Mycolicibacterium smegmatis Threonine--tRNA ligase (thrS) [A0QWG2]

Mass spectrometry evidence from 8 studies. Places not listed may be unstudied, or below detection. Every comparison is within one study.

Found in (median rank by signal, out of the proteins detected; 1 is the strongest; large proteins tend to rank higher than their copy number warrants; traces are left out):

* cultured cells  rank 360 of 2800 (7 studies, 210 to 600)

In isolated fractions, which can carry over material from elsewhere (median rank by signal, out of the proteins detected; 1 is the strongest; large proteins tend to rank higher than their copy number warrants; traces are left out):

* cultured cells, soluble fraction  rank 98 of 1600 (1 study)
* cultured cells, ribosomes  rank 310 of 3100 (1 study)